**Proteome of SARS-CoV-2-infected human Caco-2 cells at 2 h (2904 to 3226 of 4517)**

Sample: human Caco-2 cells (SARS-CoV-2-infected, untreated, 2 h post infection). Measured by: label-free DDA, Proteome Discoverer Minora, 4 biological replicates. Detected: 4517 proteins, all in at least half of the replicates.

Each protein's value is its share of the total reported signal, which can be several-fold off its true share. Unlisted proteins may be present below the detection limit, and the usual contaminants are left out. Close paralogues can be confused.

| rank | gene | name | share (ppm) | found in |
| --- | --- | --- | --- | --- |
| 2904 | HMGN1 | Non-histone chromosomal protein HMG-14 | 18 | 4/4 |
| 2905 | KNTC1 | Kinetochore-associated protein 1 | 18 | 4/4 |
| 2906 | SORT1 | Sortilin | 18 | 4/4 |
| 2907 | COPS3 | COP9 signalosome complex subunit 3 | 18 | 4/4 |
| 2908 | DPF2 | Zinc finger protein ubi-d4 | 18 | 4/4 |
| 2909 | BNIP1 | Vesicle transport protein SEC20 | 18 | 4/4 |
| 2910 | PXMP4 | Peroxisomal membrane protein 4 | 18 | 4/4 |
| 2911 | ATXN2 | Ataxin-2 | 18 | 4/4 |
| 2912 | ANKFY1 | Rabankyrin-5 | 18 | 4/4 |
| 2913 | HERC4 | Probable E3 ubiquitin-protein ligase HERC4 | 18 | 4/4 |
| 2914 | PHIP | PH-interacting protein | 18 | 4/4 |
| 2915 | RAB4A | Ras-related protein Rab-4A | 18 | 4/4 |
| 2916 | TOM1L2 | TOM1-like protein 2 | 18 | 4/4 |
| 2917 | TTI1 | TELO2-interacting protein 1 homolog | 18 | 4/4 |
| 2918 | CLCN7 | H(+)/Cl(-) exchange transporter 7 | 18 | 4/4 |
| 2919 | PCBD2 | Pterin-4-alpha-carbinolamine dehydratase 2 | 18 | 4/4 |
| 2920 | MGST3 | Glutathione S-transferase 3, mitochondrial | 18 | 4/4 |
| 2921 | GOLIM4 | Golgi integral membrane protein 4 | 18 | 4/4 |
| 2922 | TIMM8A | Mitochondrial import inner membrane translocase subunit Tim8 A | 18 | 4/4 |
| 2923 | VKORC1L1 | Vitamin K epoxide reductase complex subunit 1-like protein 1 | 18 | 4/4 |
| 2924 | CDK12 | Cyclin-dependent kinase 12 | 18 | 4/4 |
| 2925 | ZC3H11A | Zinc finger CCCH domain-containing protein 11A | 18 | 4/4 |
| 2926 | PROCR | Endothelial protein C receptor | 18 | 4/4 |
| 2927 | TMED5 | Transmembrane emp24 domain-containing protein 5 | 18 | 4/4 |
| 2928 | ASCC1 | Activating signal cointegrator 1 complex subunit 1 | 18 | 4/4 |
| 2929 | NUMB | Protein numb homolog | 18 | 4/4 |
| 2930 | UNC119B | Protein unc-119 homolog B | 18 | 4/4 |
| 2931 | BPHL | Serine hydrolase BPHL | 18 | 4/4 |
| 2932 | SH3BGRL3 | SH3 domain-binding glutamic acid-rich-like protein 3 | 18 | 4/4 |
| 2933 | HSD17B7 | 3-keto-steroid reductase/17-beta-hydroxysteroid dehydrogenase 7 | 18 | 4/4 |
| 2934 | PPFIBP1 | Liprin-beta-1 | 18 | 4/4 |
| 2935 | PCID2 | PCI domain-containing protein 2 | 18 | 4/4 |
| 2936 | TFB1M | Dimethyladenosine transferase 1, mitochondrial | 18 | 4/4 |
| 2937 | UBE2R2 | Ubiquitin-conjugating enzyme E2 R2 | 18 | 4/4 |
| 2938 | ABCC2 | ATP-binding cassette sub-family C member 2 | 18 | 4/4 |
| 2939 | ATPAF1 | ATP synthase mitochondrial F1 complex assembly factor 1 | 18 | 4/4 |
| 2940 | GRK2 | Beta-adrenergic receptor kinase 1 | 18 | 4/4 |
| 2941 | FAM32A | Protein FAM32A | 18 | 4/4 |
| 2942 | RWDD1 | RWD domain-containing protein 1 | 17 | 4/4 |
| 2943 | ARL2 | ADP-ribosylation factor-like protein 2 | 17 | 4/4 |
| 2944 | CARS2 | Probable cysteine--tRNA ligase, mitochondrial | 17 | 4/4 |
| 2945 | RAPH1 | Ras-associated and pleckstrin homology domains-containing protein 1 | 17 | 4/4 |
| 2946 | UQCR10 | Cytochrome b-c1 complex subunit 9 | 17 | 4/4 |
| 2947 | DOCK7 | Dedicator of cytokinesis protein 7 | 17 | 4/4 |
| 2948 | CD151 | CD151 antigen | 17 | 4/4 |
| 2949 | OGDHL | 2-oxoglutarate dehydrogenase-like, mitochondrial | 17 | 4/4 |
| 2950 | WDR4 | tRNA (guanine-N(7)-)-methyltransferase non-catalytic subunit WDR4 | 17 | 4/4 |
| 2951 | CHP1 | Calcineurin B homologous protein 1 | 17 | 4/4 |
| 2952 | SIRT5 | NAD-dependent protein deacylase sirtuin-5, mitochondrial | 17 | 4/4 |
| 2953 | PVR | Poliovirus receptor | 17 | 4/4 |
| 2954 | NOA1 | Nitric oxide-associated protein 1 | 17 | 4/4 |
| 2955 | NDUFB6 | NADH dehydrogenase [ubiquinone] 1 beta subcomplex subunit 6 | 17 | 4/4 |
| 2956 | NR2F2 | COUP transcription factor 2 | 17 | 4/4 |
| 2957 | BRD3 | Bromodomain-containing protein 3 | 17 | 4/4 |
| 2958 | EXOC4 | Exocyst complex component 4 | 17 | 4/4 |
| 2959 | GTF3C2 | General transcription factor 3C polypeptide 2 | 17 | 4/4 |
| 2960 | SLBP | Histone RNA hairpin-binding protein | 17 | 4/4 |
| 2961 | CLIP1 | CAP-Gly domain-containing linker protein 1 | 17 | 4/4 |
| 2962 | C19orf53 | Leydig cell tumor 10 kDa protein homolog | 17 | 4/4 |
| 2963 | DICER1 | Endoribonuclease Dicer | 17 | 4/4 |
| 2964 | CRYZL1 | Quinone oxidoreductase-like protein 1 | 17 | 4/4 |
| 2965 | CHCHD4 | Mitochondrial intermembrane space import and assembly protein 40 | 17 | 4/4 |
| 2966 | WDR74 | WD repeat-containing protein 74 | 17 | 4/4 |
| 2967 | RIOX1 | Ribosomal oxygenase 1 | 17 | 4/4 |
| 2968 | ITGAV | Integrin alpha-V | 17 | 4/4 |
| 2969 | TRAPPC4 | Trafficking protein particle complex subunit 4 | 17 | 4/4 |
| 2970 | RNF214 | RING finger protein 214 | 17 | 4/4 |
| 2971 | ASMTL | Probable bifunctional dTTP/UTP pyrophosphatase/methyltransferase protein | 17 | 4/4 |
| 2972 | METTL3 | N(6)-adenosine-methyltransferase catalytic subunit METTL3 | 17 | 4/4 |
| 2973 | PAXX | Protein PAXX | 17 | 4/4 |
| 2974 | RPP25 | Ribonuclease P protein subunit p25 | 17 | 4/4 |
| 2975 | PPP2R5C | Serine/threonine-protein phosphatase 2A 56 kDa regulatory subunit gamma isoform | 17 | 4/4 |
| 2976 | TXNRD2 | Thioredoxin reductase 2, mitochondrial | 17 | 4/4 |
| 2977 | TRIM16 | Tripartite motif-containing protein 16 | 17 | 4/4 |
| 2978 | LZIC | Protein LZIC | 17 | 4/4 |
| 2979 | NCBP3 | Nuclear cap-binding protein subunit 3 | 17 | 4/4 |
| 2980 | ARMC6 | Armadillo repeat-containing protein 6 | 16 | 4/4 |
| 2981 | EIPR1 | EARP and GARP complex-interacting protein 1 | 16 | 4/4 |
| 2982 | EXOC7 | Exocyst complex component 7 | 16 | 4/4 |
| 2983 | TIMM8B | Mitochondrial import inner membrane translocase subunit Tim8 B | 16 | 4/4 |
| 2984 | CHAMP1 | Chromosome alignment-maintaining phosphoprotein 1 | 16 | 4/4 |
| 2985 | BCL2L13 | Bcl-2-like protein 13 | 16 | 4/4 |
| 2986 | CGAS | Cyclic GMP-AMP synthase | 16 | 4/4 |
| 2987 | CSTF2T | Cleavage stimulation factor subunit 2 tau variant | 16 | 4/4 |
| 2988 | KIF3B | Kinesin-like protein KIF3B | 16 | 4/4 |
| 2989 | TMEM106B | Transmembrane protein 106B | 16 | 4/4 |
| 2990 | AARS2 | Alanine--tRNA ligase, mitochondrial | 16 | 4/4 |
| 2991 | STX5 | Syntaxin-5 | 16 | 3/4 |
| 2992 | ABHD14B | Putative protein-lysine deacylase ABHD14B | 16 | 4/4 |
| 2993 | SEPTIN10 | Septin-10 | 16 | 4/4 |
| 2994 | TRMT1L | tRNA (guanine(27)-N(2))-dimethyltransferase | 16 | 4/4 |
| 2995 | SLK | STE20-like serine/threonine-protein kinase | 16 | 4/4 |
| 2996 | SFXN4 | Sideroflexin-4 | 16 | 4/4 |
| 2997 | OTULIN | Ubiquitin thioesterase otulin | 16 | 4/4 |
| 2998 | PRR15L | Proline-rich protein 15-like protein | 16 | 4/4 |
| 2999 | MAP2K4 | Dual specificity mitogen-activated protein kinase kinase 4 | 16 | 4/4 |
| 3000 | CHMP5 | Charged multivesicular body protein 5 | 16 | 4/4 |
| 3001 | ORC3 | Origin recognition complex subunit 3 | 16 | 4/4 |
| 3002 | NIPSNAP3A | Protein NipSnap homolog 3A | 16 | 4/4 |
| 3003 | GGCX | Vitamin K-dependent gamma-carboxylase | 16 | 4/4 |
| 3004 | MAGI1 | Membrane-associated guanylate kinase, WW and PDZ domain-containing protein 1 | 16 | 4/4 |
| 3005 | CALCOCO2 | Calcium-binding and coiled-coil domain-containing protein 2 | 16 | 4/4 |
| 3006 | SNX9 | Sorting nexin-9 | 16 | 4/4 |
| 3007 | CUL4A | Cullin-4A | 16 | 4/4 |
| 3008 | EXOC3 | Exocyst complex component 3 | 16 | 4/4 |
| 3009 | EPB41L5 | Band 4.1-like protein 5 | 16 | 4/4 |
| 3010 | ERG28 | Ergosterol biosynthetic protein 28 homolog | 16 | 4/4 |
| 3011 | STX4 | Syntaxin-4 | 16 | 4/4 |
| 3012 | PPP3CA | Protein phosphatase 3 catalytic subunit alpha | 16 | 4/4 |
| 3013 | UBQLN4 | Ubiquilin-4 | 16 | 4/4 |
| 3014 | SMN1 | Survival motor neuron protein | 16 | 4/4 |
| 3015 | NHEJ1 | Non-homologous end-joining factor 1 | 16 | 4/4 |
| 3016 | AMACR | Alpha-methylacyl-CoA racemase | 16 | 4/4 |
| 3017 | UTP25 | U3 small nucleolar RNA-associated protein 25 homolog | 16 | 4/4 |
| 3018 | BCAT1 | Branched-chain-amino-acid aminotransferase, cytosolic | 16 | 4/4 |
| 3019 | NOL4L | Nucleolar protein 4-like | 16 | 4/4 |
| 3020 | RAB22A | Ras-related protein Rab-22A | 16 | 4/4 |
| 3021 | GCSH | Glycine cleavage system H protein, mitochondrial | 16 | 4/4 |
| 3022 | WDR73 | Integrator complex assembly factor WDR73 | 16 | 4/4 |
| 3023 | MPDU1 | Mannose-P-dolichol utilization defect 1 protein | 16 | 4/4 |
| 3024 | DTD1 | D-aminoacyl-tRNA deacylase 1 | 16 | 4/4 |
| 3025 | PDF | Peptide deformylase, mitochondrial | 16 | 4/4 |
| 3026 | ISG15 | Ubiquitin-like protein ISG15 | 16 | 4/4 |
| 3027 | DR1 | Protein Dr1 | 16 | 4/4 |
| 3028 | CPVL | Probable serine carboxypeptidase CPVL | 16 | 4/4 |
| 3029 | EGFR | Epidermal growth factor receptor | 16 | 4/4 |
| 3030 | COG2 | Conserved oligomeric Golgi complex subunit 2 | 15 | 4/4 |
| 3031 | LRWD1 | Leucine-rich repeat and WD repeat-containing protein 1 | 15 | 4/4 |
| 3032 | SDC4 | Syndecan-4 | 15 | 4/4 |
| 3033 | TMEM41A | Transmembrane protein 41A | 15 | 4/4 |
| 3034 | STRN4 | Striatin-4 | 15 | 4/4 |
| 3035 | GET4 | Golgi to ER traffic protein 4 homolog | 15 | 4/4 |
| 3036 | PLEKHA5 | Pleckstrin homology domain-containing family A member 5 | 15 | 4/4 |
| 3037 | TLE3 | Transducin-like enhancer protein 3 | 15 | 4/4 |
| 3038 | TBCC | Tubulin-specific chaperone C | 15 | 4/4 |
| 3039 | UNG | Uracil-DNA glycosylase | 15 | 4/4 |
| 3040 | SMG6 | Telomerase-binding protein EST1A | 15 | 4/4 |
| 3041 | SPECC1 | Cytospin-B | 15 | 4/4 |
| 3042 | MAGT1 | Dolichyl-diphosphooligosaccharide--protein glycosyltransferase subunit MAGT1 | 15 | 4/4 |
| 3043 | APOOL | MICOS complex subunit MIC27 | 15 | 4/4 |
| 3044 | KAT7 | Histone acetyltransferase KAT7 | 15 | 4/4 |
| 3045 | COQ5 | 2-methoxy-6-polyprenyl-1,4-benzoquinol methylase, mitochondrial | 15 | 4/4 |
| 3046 | SDHC | Succinate dehydrogenase cytochrome b560 subunit, mitochondrial | 15 | 4/4 |
| 3047 | NFYC | Nuclear transcription factor Y subunit gamma | 15 | 4/4 |
| 3048 | DHX16 | Pre-mRNA-splicing factor ATP-dependent RNA helicase DHX16 | 15 | 4/4 |
| 3049 | RTCA | RNA 3'-terminal phosphate cyclase | 15 | 4/4 |
| 3050 | LLPH | Protein LLP homolog | 15 | 4/4 |
| 3051 | URB1 | Nucleolar pre-ribosomal-associated protein 1 | 15 | 4/4 |
| 3052 | DOHH | Deoxyhypusine hydroxylase | 15 | 4/4 |
| 3053 | DDX55 | ATP-dependent RNA helicase DDX55 | 15 | 4/4 |
| 3054 | EPN1 | Epsin-1 | 15 | 4/4 |
| 3055 | ODR4 | Protein odr-4 homolog | 15 | 4/4 |
| 3056 | PIP5K1A | Phosphatidylinositol 4-phosphate 5-kinase type-1 alpha | 15 | 4/4 |
| 3057 | RPF1 | Ribosome production factor 1 | 15 | 4/4 |
| 3058 | TUBB6 | Tubulin beta-6 chain | 15 | 4/4 |
| 3059 | NDUFB3 | NADH dehydrogenase [ubiquinone] 1 beta subcomplex subunit 3 | 15 | 4/4 |
| 3060 | RSL24D1 | Probable ribosome biogenesis protein RLP24 | 15 | 4/4 |
| 3061 | NDUFB9 | NADH dehydrogenase [ubiquinone] 1 beta subcomplex subunit 9 | 15 | 4/4 |
| 3062 | MTG1 | Mitochondrial ribosome-associated GTPase 1 | 15 | 4/4 |
| 3063 | RBBP5 | Retinoblastoma-binding protein 5 | 15 | 4/4 |
| 3064 | ZFP36L2 | mRNA decay activator protein ZFP36L2 | 15 | 4/4 |
| 3065 | STK26 | Serine/threonine-protein kinase 26 | 15 | 4/4 |
| 3066 | UBA5 | Ubiquitin-like modifier-activating enzyme 5 | 15 | 4/4 |
| 3067 | EFL1 | Elongation factor-like GTPase 1 | 15 | 4/4 |
| 3068 | PRCC | Proline-rich protein PRCC | 15 | 4/4 |
| 3069 | MRPL18 | Large ribosomal subunit protein uL18m | 15 | 4/4 |
| 3070 | MMGT1 | ER membrane protein complex subunit 5 | 15 | 4/4 |
| 3071 | TMEM126A | Transmembrane protein 126A | 15 | 4/4 |
| 3072 | PDPR | Pyruvate dehydrogenase phosphatase regulatory subunit, mitochondrial | 15 | 4/4 |
| 3073 | RNF126 | E3 ubiquitin-protein ligase RNF126 | 15 | 4/4 |
| 3074 | FKBP5 | Peptidyl-prolyl cis-trans isomerase FKBP5 | 15 | 4/4 |
| 3075 | SMARCD2 | SWI/SNF-related matrix-associated actin-dependent regulator of chromatin subfamily D member 2 | 15 | 4/4 |
| 3076 | PIK3R4 | Phosphoinositide 3-kinase regulatory subunit 4 | 15 | 4/4 |
| 3077 | AAGAB | Alpha- and gamma-adaptin-binding protein p34 | 15 | 4/4 |
| 3078 | RAB13 | Ras-related protein Rab-13 | 15 | 4/4 |
| 3079 | OPLAH | 5-oxoprolinase | 15 | 4/4 |
| 3080 | SOAT1 | Sterol O-acyltransferase 1 | 14 | 4/4 |
| 3081 | PPIC | Peptidyl-prolyl cis-trans isomerase C | 14 | 4/4 |
| 3082 | TXN2 | Thioredoxin, mitochondrial | 14 | 4/4 |
| 3083 | PTPMT1 | Phosphatidylglycerophosphatase and protein-tyrosine phosphatase 1 | 14 | 4/4 |
| 3084 | MTIF2 | Translation initiation factor IF-2, mitochondrial | 14 | 4/4 |
| 3085 | SNTB2 | Beta-2-syntrophin | 14 | 4/4 |
| 3086 | MTA3 | Metastasis-associated protein MTA3 | 14 | 4/4 |
| 3087 | DNAJC19 | Mitochondrial import inner membrane translocase subunit TIM14 | 14 | 4/4 |
| 3088 | BCL9L | B-cell CLL/lymphoma 9-like protein | 14 | 4/4 |
| 3089 | BAX | Apoptosis regulator BAX | 14 | 4/4 |
| 3090 | DIDO1 | Death-inducer obliterator 1 | 14 | 4/4 |
| 3091 | METTL13 | eEF1A lysine and N-terminal methyltransferase | 14 | 4/4 |
| 3092 | ARHGAP35 | Rho GTPase-activating protein 35 | 14 | 4/4 |
| 3093 | SPATS2 | Spermatogenesis-associated serine-rich protein 2 | 14 | 4/4 |
| 3094 | BCR | Breakpoint cluster region protein | 14 | 4/4 |
| 3095 | NUDT16L1 | Tudor-interacting repair regulator protein | 14 | 4/4 |
| 3096 | NRCAM | Neuronal cell adhesion molecule | 14 | 4/4 |
| 3097 | OSBPL2 | Oxysterol-binding protein-related protein 2 | 14 | 4/4 |
| 3098 | ERMP1 | Endoplasmic reticulum metallopeptidase 1 | 14 | 4/4 |
| 3099 | TBCE | Tubulin-specific chaperone E | 14 | 4/4 |
| 3100 | NUDT1 | Oxidized purine nucleoside triphosphate hydrolase | 14 | 4/4 |
| 3101 | VPS36 | Vacuolar protein-sorting-associated protein 36 | 14 | 4/4 |
| 3102 | SDF2 | Stromal cell-derived factor 2 | 14 | 4/4 |
| 3103 | VWA8 | von Willebrand factor A domain-containing protein 8 | 14 | 4/4 |
| 3104 | NCAPD3 | Condensin-2 complex subunit D3 | 14 | 4/4 |
| 3105 | CTCF | Transcriptional repressor CTCF | 14 | 4/4 |
| 3106 | IER3IP1 | Immediate early response 3-interacting protein 1 | 14 | 4/4 |
| 3107 | NOSIP | Nitric oxide synthase-interacting protein | 14 | 4/4 |
| 3108 | CAMK2G | Calcium/calmodulin-dependent protein kinase type II subunit gamma | 14 | 4/4 |
| 3109 | EML2 | Echinoderm microtubule-associated protein-like 2 | 14 | 4/4 |
| 3110 | WAPL | Wings apart-like protein homolog | 14 | 4/4 |
| 3111 | SC5D | Lathosterol oxidase | 14 | 4/4 |
| 3112 | SSU72 | RNA polymerase II subunit A C-terminal domain phosphatase SSU72 | 14 | 4/4 |
| 3113 | USP22 | Ubiquitin carboxyl-terminal hydrolase 22 | 14 | 4/4 |
| 3114 | ZFP91 | E3 ubiquitin-protein ligase ZFP91 | 14 | 4/4 |
| 3115 | HAX1 | HCLS1-associated protein X-1 | 14 | 4/4 |
| 3116 | MAN1B1 | Endoplasmic reticulum mannosyl-oligosaccharide 1,2-alpha-mannosidase | 14 | 4/4 |
| 3117 | CHRAC1 | Chromatin accessibility complex protein 1 | 14 | 4/4 |
| 3118 | DIMT1 | Dimethyladenosine transferase | 14 | 4/4 |
| 3119 | MIEF1 | Mitochondrial ribosome and complex I assembly factor AltMIEF1 | 14 | 4/4 |
| 3120 | ADAM9 | Disintegrin and metalloproteinase domain-containing protein 9 | 14 | 4/4 |
| 3121 | TXLNG | Gamma-taxilin | 14 | 4/4 |
| 3122 | PALS1 | Protein PALS1 | 14 | 4/4 |
| 3123 | CTSV | Cathepsin L2 | 14 | 4/4 |
| 3124 | ZCCHC8 | Zinc finger CCHC domain-containing protein 8 | 14 | 4/4 |
| 3125 | RBM15 | RNA-binding protein 15 | 14 | 4/4 |
| 3126 | CMTR1 | Cap-specific mRNA (nucleoside-2'-O-)-methyltransferase 1 | 14 | 4/4 |
| 3127 | MEAK7 | MTOR-associated protein MEAK7 | 14 | 4/4 |
| 3128 | ERCC6L | DNA excision repair protein ERCC-6-like | 14 | 4/4 |
| 3129 | CHD1L | Chromodomain-helicase-DNA-binding protein 1-like | 14 | 4/4 |
| 3130 | GTF2E1 | General transcription factor IIE subunit 1 | 14 | 4/4 |
| 3131 | VPS72 | Vacuolar protein sorting-associated protein 72 homolog | 14 | 4/4 |
| 3132 | GOPC | Golgi-associated PDZ and coiled-coil motif-containing protein | 14 | 4/4 |
| 3133 | WDR11 | WD repeat-containing protein 11 | 14 | 4/4 |
| 3134 | PIN4 | Peptidyl-prolyl cis-trans isomerase NIMA-interacting 4 | 14 | 4/4 |
| 3135 | RABGGTB | Geranylgeranyl transferase type-2 subunit beta | 14 | 4/4 |
| 3136 | USH1C | Harmonin | 14 | 4/4 |
| 3137 | FRG1 | Protein FRG1 | 14 | 4/4 |
| 3138 | ELMOD2 | ELMO domain-containing protein 2 | 14 | 4/4 |
| 3139 | TAF6 | Transcription initiation factor TFIID subunit 6 | 14 | 4/4 |
| 3140 | DRAP1 | Dr1-associated corepressor | 14 | 4/4 |
| 3141 | ARHGEF7 | Rho guanine nucleotide exchange factor 7 | 13 | 4/4 |
| 3142 | MPG | DNA-3-methyladenine glycosylase | 13 | 4/4 |
| 3143 | TMEM38B | Trimeric intracellular cation channel type B | 13 | 4/4 |
| 3144 | DNAJC25 | DnaJ homolog subfamily C member 25 | 13 | 4/4 |
| 3145 | ZMYM3 | Zinc finger MYM-type protein 3 | 13 | 4/4 |
| 3146 | GOSR2 | Golgi SNAP receptor complex member 2 | 13 | 4/4 |
| 3147 | COX7A2L | Cytochrome c oxidase subunit 7A2-like, mitochondrial | 13 | 4/4 |
| 3148 | CCDC22 | Coiled-coil domain-containing protein 22 | 13 | 4/4 |
| 3149 | GTF2B | Transcription initiation factor IIB | 13 | 4/4 |
| 3150 | UBL5 | Ubiquitin-like protein 5 | 13 | 4/4 |
| 3151 | SRR | Serine racemase | 13 | 4/4 |
| 3152 | RAB32 | Ras-related protein Rab-32 | 13 | 4/4 |
| 3153 | ATP6AP2 | Renin receptor | 13 | 4/4 |
| 3154 | COG4 | Conserved oligomeric Golgi complex subunit 4 | 13 | 4/4 |
| 3155 | CDK4 | Cyclin-dependent kinase 4 | 13 | 4/4 |
| 3156 | TRIM56 | E3 ubiquitin-protein ligase TRIM56 | 13 | 4/4 |
| 3157 | UFSP2 | Ufm1-specific protease 2 | 13 | 4/4 |
| 3158 | ACOT8 | Acyl-coenzyme A thioesterase 8 | 13 | 4/4 |
| 3159 | ZC3H4 | Zinc finger CCCH domain-containing protein 4 | 13 | 4/4 |
| 3160 | CUSTOS | Protein CUSTOS | 13 | 4/4 |
| 3161 | SIGMAR1 | Sigma non-opioid intracellular receptor 1 | 13 | 4/4 |
| 3162 | GATC | Glutamyl-tRNA(Gln) amidotransferase subunit C, mitochondrial | 13 | 4/4 |
| 3163 | GAB1 | GRB2-associated-binding protein 1 | 13 | 4/4 |
| 3164 | AVL9 | Late secretory pathway protein AVL9 homolog | 13 | 4/4 |
| 3165 | HARS2 | Histidine--tRNA ligase, mitochondrial | 13 | 4/4 |
| 3166 | UBQLN2 | Ubiquilin-2 | 13 | 4/4 |
| 3167 | BABAM2 | BRISC and BRCA1-A complex member 2 | 13 | 4/4 |
| 3168 | TMA16 | Translation machinery-associated protein 16 | 13 | 4/4 |
| 3169 | IREB2 | Iron-responsive element-binding protein 2 | 13 | 4/4 |
| 3170 | UQCC1 | Ubiquinol-cytochrome c reductase complex assembly factor 1 | 13 | 4/4 |
| 3171 | MRPL54 | Large ribosomal subunit protein mL54 | 13 | 4/4 |
| 3172 | ISG20L2 | Interferon-stimulated 20 kDa exonuclease-like 2 | 13 | 4/4 |
| 3173 | NES | Nestin | 13 | 4/4 |
| 3174 | INCENP | Inner centromere protein | 13 | 4/4 |
| 3175 | ARID2 | AT-rich interactive domain-containing protein 2 | 13 | 4/4 |
| 3176 | FLAD1 | FAD synthase | 13 | 4/4 |
| 3177 | AGR3 | Anterior gradient protein 3 | 13 | 4/4 |
| 3178 | ALG2 | Alpha-1,3/1,6-mannosyltransferase ALG2 | 13 | 4/4 |
| 3179 | TM9SF1 | Transmembrane 9 superfamily member 1 | 13 | 4/4 |
| 3180 | TMEM30A | Cell cycle control protein 50A | 13 | 4/4 |
| 3181 | TMEM45B | Transmembrane protein 45B | 13 | 4/4 |
| 3182 | OSBPL9 | Oxysterol-binding protein-related protein 9 | 13 | 4/4 |
| 3183 | POGZ | Pogo transposable element with ZNF domain | 13 | 4/4 |
| 3184 | GID8 | Glucose-induced degradation protein 8 homolog | 13 | 4/4 |
| 3185 | RINT1 | RAD50-interacting protein 1 | 13 | 4/4 |
| 3186 | ARID3B | AT-rich interactive domain-containing protein 3B | 13 | 4/4 |
| 3187 | ECSIT | Evolutionarily conserved signaling intermediate in Toll pathway, mitochondrial | 13 | 4/4 |
| 3188 | DERL1 | Derlin-1 | 13 | 4/4 |
| 3189 | NDUFA3 | NADH dehydrogenase [ubiquinone] 1 alpha subcomplex subunit 3 | 13 | 4/4 |
| 3190 | SEC24B | Protein transport protein Sec24B | 13 | 4/4 |
| 3191 | CDCA8 | Borealin | 13 | 4/4 |
| 3192 | MAZ | Myc-associated zinc finger protein | 13 | 4/4 |
| 3193 | PRTFDC1 | Phosphoribosyltransferase domain-containing protein 1 | 13 | 4/4 |
| 3194 | B4GALT4 | Beta-1,4-galactosyltransferase 4 | 13 | 4/4 |
| 3195 | TAX1BP3 | Tax1-binding protein 3 | 13 | 4/4 |
| 3196 | QTRT2 | Queuine tRNA-ribosyltransferase accessory subunit 2 | 13 | 4/4 |
| 3197 | ANKRD52 | Serine/threonine-protein phosphatase 6 regulatory ankyrin repeat subunit C | 13 | 4/4 |
| 3198 | TARBP2 | RISC-loading complex subunit TARBP2 | 13 | 4/4 |
| 3199 | GFUS | GDP-L-fucose synthase | 13 | 4/4 |
| 3200 | SNF8 | Vacuolar-sorting protein SNF8 | 13 | 4/4 |
| 3201 | PTPN6 | Tyrosine-protein phosphatase non-receptor type 6 | 13 | 4/4 |
| 3202 | HSPG2 | Basement membrane-specific heparan sulfate proteoglycan core protein | 13 | 4/4 |
| 3203 | CLP1 | Polyribonucleotide 5'-hydroxyl-kinase Clp1 | 12 | 4/4 |
| 3204 | PDCD2L | Programmed cell death protein 2-like | 12 | 4/4 |
| 3205 | RAD1 | Cell cycle checkpoint protein RAD1 | 12 | 4/4 |
| 3206 | PGGT1B | Geranylgeranyl transferase type-1 subunit beta | 12 | 4/4 |
| 3207 | FOXP1 | Forkhead box protein P1 | 12 | 4/4 |
| 3208 | MEPCE | 7SK snRNA methylphosphate capping enzyme | 12 | 4/4 |
| 3209 | AHCYL1 | S-adenosylhomocysteine hydrolase-like protein 1 | 12 | 4/4 |
| 3210 | POM121C | Nuclear envelope pore membrane protein POM 121C | 12 | 4/4 |
| 3211 | VTI1A | Vesicle transport through interaction with t-SNAREs homolog 1A | 12 | 4/4 |
| 3212 | RAMAC | RNA guanine-N7 methyltransferase activating subunit | 12 | 4/4 |
| 3213 | MTHFS | 5-formyltetrahydrofolate cyclo-ligase | 12 | 4/4 |
| 3214 | HAGH | Hydroxyacylglutathione hydrolase, mitochondrial | 12 | 4/4 |
| 3215 | NDUFB7 | NADH dehydrogenase [ubiquinone] 1 beta subcomplex subunit 7 | 12 | 4/4 |
| 3216 | VPS51 | Vacuolar protein sorting-associated protein 51 homolog | 12 | 4/4 |
| 3217 | TOE1 | Target of EGR1 protein 1 | 12 | 4/4 |
| 3218 | AP1G2 | AP-1 complex subunit gamma-like 2 | 12 | 4/4 |
| 3219 | CLASP1 | CLIP-associating protein 1 | 12 | 4/4 |
| 3220 | SSH3 | Protein phosphatase Slingshot homolog 3 | 12 | 4/4 |
| 3221 | PELO | Protein pelota homolog | 12 | 4/4 |
| 3222 | CNOT2 | CCR4-NOT transcription complex subunit 2 | 12 | 4/4 |
| 3223 | UBE2Q1 | Ubiquitin-conjugating enzyme E2 Q1 | 12 | 4/4 |
| 3224 | SRFBP1 | Serum response factor-binding protein 1 | 12 | 4/4 |
| 3225 | PPFIBP2 | Liprin-beta-2 | 12 | 4/4 |
| 3226 | CCDC9 | Coiled-coil domain-containing protein 9 | 12 | 4/4 |